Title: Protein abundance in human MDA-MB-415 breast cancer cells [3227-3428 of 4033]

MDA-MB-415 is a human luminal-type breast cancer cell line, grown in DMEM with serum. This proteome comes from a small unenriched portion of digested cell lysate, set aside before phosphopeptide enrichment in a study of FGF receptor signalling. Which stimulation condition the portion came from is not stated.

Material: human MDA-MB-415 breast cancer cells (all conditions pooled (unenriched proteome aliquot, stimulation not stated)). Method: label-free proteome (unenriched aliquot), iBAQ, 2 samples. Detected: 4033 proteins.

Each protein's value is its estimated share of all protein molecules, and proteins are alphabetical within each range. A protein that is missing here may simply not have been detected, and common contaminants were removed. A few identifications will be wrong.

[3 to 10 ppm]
- ABCC3, ATP-binding cassette sub-family C member 3
- ACAP2, Arf-GAP with coiled-coil, ANK repeat and PH domain-containing protein 2
- AFG2A, ATPase family gene 2 protein homolog A
- AFTPH, Aftiphilin
- ANLN, Anillin
- ANO6, Anoctamin-6
- AP1G2, AP-1 complex subunit gamma-like 2
- ARHGEF26, Rho guanine nucleotide exchange factor 26
- ARSA, Arylsulfatase A
- ATP2A3, Sarcoplasmic/endoplasmic reticulum calcium ATPase 3
- ATP2B4, Plasma membrane calcium-transporting ATPase 4
- ATXN3, Ataxin-3
- B4GAT1, Beta-1,4-glucuronyltransferase 1
- BCL2L12, Bcl-2-like protein 12
- BIRC6, Dual E2 ubiquitin-conjugating enzyme/E3 ubiquitin-protein ligase BIRC6
- C2orf49, Ashwin
- CARMIL2, Capping protein, Arp2/3 and myosin-I linker protein 2
- CCDC12, Coiled-coil domain-containing protein 12
- CCDC134, Coiled-coil domain-containing protein 134
- CCNK, Cyclin-K
- CD2BP2, CD2 antigen cytoplasmic tail-binding protein 2
- CDC27, Cell division cycle protein 27 homolog
- CDC40, Pre-mRNA-processing factor 17
- CDC42BPB, Serine/threonine-protein kinase MRCK beta
- CDK12, Cyclin-dependent kinase 12
- CNKSR1, Connector enhancer of kinase suppressor of ras 1
- COG1, Conserved oligomeric Golgi complex subunit 1
- COG4, Conserved oligomeric Golgi complex subunit 4
- CWC27, Spliceosome-associated protein CWC27 homolog
- CWF19L2, CWF19-like protein 2
- CYP20A1, Cytochrome P450 20A1
- DDX18, ATP-dependent RNA helicase DDX18
- DDX24, ATP-dependent RNA helicase DDX24
- DHPS, Deoxyhypusine synthase
- DPH6, Diphthine--ammonia ligase
- DSG2, Desmoglein-2
- DYNLL1, Dynein light chain 1, cytoplasmic
- EIF2D, Eukaryotic translation initiation factor 2D
- EMC8, ER membrane protein complex subunit 8
- ENDOG, Endonuclease G, mitochondrial
- ERLIN1, Erlin-1
- ESRRA/ESRRB, Steroid hormone receptor ERR1
- EXOC1, Exocyst complex component 1
- FEZ2, Fasciculation and elongation protein zeta-2
- FLOT2, Flotillin-2
- GAA, Lysosomal alpha-glucosidase
- GAK, Cyclin-G-associated kinase
- GALT, Galactose-1-phosphate uridylyltransferase
- GGA2, ADP-ribosylation factor-binding protein GGA2
- GIT2, ARF GTPase-activating protein GIT2
- GLYATL2, Glycine N-acyltransferase-like protein 2
- GOLPH3L, Golgi phosphoprotein 3-like
- GPHN, Gephyrin
- GPT2, Alanine aminotransferase 2
- GRB7, Growth factor receptor-bound protein 7
- GRIPAP1, GRIP1-associated protein 1
- GSK3A, Glycogen synthase kinase-3 alpha
- GTF3C3, General transcription factor 3C polypeptide 3
- H6PD, GDH/6PGL endoplasmic bifunctional protein
- HEATR1, HEAT repeat-containing protein 1
- HECTD3, E3 ubiquitin-protein ligase HECTD3
- HIRIP3, HIRA-interacting protein 3
- HSDL1, Inactive hydroxysteroid dehydrogenase-like protein 1
- HSPE1-MOB4, 10 kDa heat shock protein, mitochondrial
- INTS3, Integrator complex subunit 3
- IPO11, Importin-11
- KDM2A, Lysine-specific demethylase 2A
- KIAA1143, Uncharacterized protein KIAA1143
- KIF20B, Kinesin-like protein KIF20B
- KIF23, Kinesin-like protein KIF23
- KIFAP3, Kinesin-associated protein 3
- KLRG2, Killer cell lectin-like receptor subfamily G member 2
- KPNA1, Importin subunit alpha-5
- L1RE1, LINE-1 retrotransposable element ORF1 protein
- LAMA5, Laminin subunit alpha-5
- LCLAT1, Lysocardiolipin acyltransferase 1
- LMAN2L, VIP36-like protein
- LPCAT3, Lysophospholipid acyltransferase 5
- LRSAM1, E3 ubiquitin-protein ligase LRSAM1
- LZTFL1, Leucine zipper transcription factor-like protein 1
- MACF1, Microtubule-actin cross-linking factor 1, isoforms 1/2/3/4/5
- MBD2, Methyl-CpG-binding domain protein 2
- MED15, Mediator of RNA polymerase II transcription subunit 15
- MED20, Mediator of RNA polymerase II transcription subunit 20
- METTL16, RNA N(6)-adenosine-methyltransferase METTL16
- MICU2, Calcium uptake protein 2, mitochondrial
- MLF2, Myeloid leukemia factor 2
- MROH1, Maestro heat-like repeat-containing protein family member 1
- MRPL24, Large ribosomal subunit protein uL24m
- MRPS15, Small ribosomal subunit protein uS15m
- MTA1, Metastasis-associated protein MTA1
- MTARC1, Mitochondrial amidoxime-reducing component 1
- MTMR1, Phosphatidylinositol-3-phosphate phosphatase MTMR1
- MTOR, Serine/threonine-protein kinase mTOR
- MYEF2, Myelin expression factor 2
- MYO5C, Unconventional myosin-Vc
- NBAS, NBAS subunit of NRZ tethering complex
- NCAPG2, Condensin-2 complex subunit G2
- NDUFAF1, Complex I intermediate-associated protein 30, mitochondrial
- NEDD4, E3 ubiquitin-protein ligase NEDD4
- NELFE, Negative elongation factor E
- NIT1, Deaminated glutathione amidase
- NOL9, Polynucleotide 5'-hydroxyl-kinase NOL9
- NOP58, Nucleolar protein 58
- NPEPL1, Probable aminopeptidase NPEPL1
- NT5DC2, 5'-nucleotidase domain-containing protein 2
- OMA1, Metalloendopeptidase OMA1, mitochondrial
- OPLAH, 5-oxoprolinase
- OPTN, Optineurin
- ORC5, Origin recognition complex subunit 5
- OTUD4, OTU domain-containing protein 4
- PALS2, Protein PALS2
- PANK2, Pantothenate kinase 2, mitochondrial
- PDE4D, 3',5'-cyclic-AMP phosphodiesterase 4D
- PEX1, Peroxisomal ATPase PEX1
- PHKB, Phosphorylase b kinase regulatory subunit beta
- PI4KB, Phosphatidylinositol 4-kinase beta
- PKN2, Serine/threonine-protein kinase N2
- POLA1, DNA polymerase alpha catalytic subunit
- POLD3, DNA polymerase delta subunit 3
- PON3, Serum paraoxonase/lactonase 3
- POP1, Ribonucleases P/MRP protein subunit POP1
- POU2F1/POU2F3, POU domain, class 2, transcription factor 1
- PPIL4, Peptidyl-prolyl cis-trans isomerase-like 4
- PPIP5K2, Inositol hexakisphosphate and diphosphoinositol-pentakisphosphate kinase 2
- PPP1R3D, Protein phosphatase 1 regulatory subunit 3D
- PPP2R5E, Serine/threonine-protein phosphatase 2A 56 kDa regulatory subunit epsilon isoform
- PPWD1, Peptidylprolyl isomerase domain and WD repeat-containing protein 1
- PREPL, Prolyl endopeptidase-like
- PREX1, Phosphatidylinositol 3,4,5-trisphosphate-dependent Rac exchanger 1 protein
- PRKCI, Protein kinase C iota type
- PRKD2, Serine/threonine-protein kinase D2
- PRPF38A, Pre-mRNA-splicing factor 38A
- PRPF39, Pre-mRNA-processing factor 39
- PTPN23, Tyrosine-protein phosphatase non-receptor type 23
- RAB11FIP1, Rab11 family-interacting protein 1
- RAB23, Ras-related protein Rab-23
- RABGEF1, Rab5 GDP/GTP exchange factor
- RACGAP1, Rac GTPase-activating protein 1
- RAPH1, Ras-associated and pleckstrin homology domains-containing protein 1
- RASA1, Ras GTPase-activating protein 1
- RASAL1, RasGAP-activating-like protein 1
- RBBP5, Retinoblastoma-binding protein 5
- RBM12B, RNA-binding protein 12B
- RBM27, RNA-binding protein 27
- REEP6, Receptor expression-enhancing protein 6
- RICTOR, Rapamycin-insensitive companion of mTOR
- RMI2, RecQ-mediated genome instability protein 2
- RNF213, E3 ubiquitin-protein ligase RNF213
- RPIA, Ribose-5-phosphate isomerase
- RRAS2, Ras-related protein R-Ras2
- SCYL2, SCY1-like protein 2
- SELENOO, Protein adenylyltransferase SelO, mitochondrial
- SEMA3C, Semaphorin-3C
- SEPTIN6, Septin-6
- SFSWAP, Splicing factor, suppressor of white-apricot homolog
- SHARPIN, Sharpin
- SHCBP1, SHC SH2 domain-binding protein 1
- SIX4, Homeobox protein SIX4
- SLC12A4, Solute carrier family 12 member 4
- SMARCAD1, SWI/SNF-related matrix-associated actin-dependent regulator of chromatin subfamily A containing DEAD/H box 1
- SNF8, Vacuolar-sorting protein SNF8
- SNX27, Sorting nexin-27
- SPTBN2, Spectrin beta chain, non-erythrocytic 2
- SRGAP2/SRGAP2B, SLIT-ROBO Rho GTPase-activating protein 2
- STAP2, Signal-transducing adaptor protein 2
- STBD1, Starch-binding domain-containing protein 1
- STK10, Serine/threonine-protein kinase 10
- STX16, Syntaxin-16
- STX4, Syntaxin-4
- STX8, Syntaxin-8
- TACC2, Transforming acidic coiled-coil-containing protein 2
- TBC1D10A, TBC1 domain family member 10A
- TBC1D13, TBC1 domain family member 13
- TERF2IP, Telomeric repeat-binding factor 2-interacting protein 1
- TGOLN2, Trans-Golgi network integral membrane protein 2
- TJP1, Tight junction protein 1
- TJP3, Tight junction protein ZO-3
- TMEM245, Transmembrane protein 245
- TNPO2, Transportin-2
- TOMM5, Mitochondrial import receptor subunit TOM5 homolog
- TOX4, TOX high mobility group box family member 4
- TXNL4A, Thioredoxin-like protein 4A
- UBA7, Ubiquitin-like modifier-activating enzyme 7
- UBE3A, Ubiquitin-protein ligase E3A
- UBE3C, Ubiquitin-protein ligase E3C
- UBIAD1, UbiA prenyltransferase domain-containing protein 1
- UBR5, E3 ubiquitin-protein ligase UBR5
- UTP4, U3 small nucleolar RNA-associated protein 4 homolog
- VAV2, Guanine nucleotide exchange factor VAV2
- VMA12, Vacuolar ATPase assembly protein VMA12
- VPS11, Vacuolar protein sorting-associated protein 11 homolog
- VPS13C, Intermembrane lipid transfer protein VPS13C
- VPS16, Vacuolar protein sorting-associated protein 16 homolog
- VPS51, Vacuolar protein sorting-associated protein 51 homolog
- VSIR, V-type immunoglobulin domain-containing suppressor of T-cell activation
- WASF2, Actin-binding protein WASF2
- WASH3P/WASH2P/WASH6P/…, Putative WAS protein family homolog 3
- WDFY1, WD repeat and FYVE domain-containing protein 1
- WDR11, WD repeat-containing protein 11
- ZC3H11A, Zinc finger CCCH domain-containing protein 11A
- ZFR, Zinc finger RNA-binding protein